pslC – dTDP-Rha:alpha-D-Gal-diphosphoundecaprenol alpha-1,3-rhamnosyltransferase, Pseudomonas aeruginosa [Q9I1N6]

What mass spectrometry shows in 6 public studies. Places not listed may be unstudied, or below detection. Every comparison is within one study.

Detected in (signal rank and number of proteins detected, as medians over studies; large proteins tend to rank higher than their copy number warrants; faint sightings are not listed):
- cultured cells (Pseudomonas aeruginosa with Pseudomonas phage WCHPA-P1) | #1500 of 3400 (1 study)
- cultured cells | #1600 of 3800 (4 studies, 900 to 1900)
- cultured cells (Pseudomonas aeruginosa with Pseudomonas phage phiKZ) | #1800 of 3300 (1 study)

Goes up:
- Pseudomonas aeruginosa clinical isolate LESB58 grown in cation-adjusted Mueller-Hinton broth; hydrogen peroxide (2 h) vs untreated 2 h control: 4.3-fold (n=4)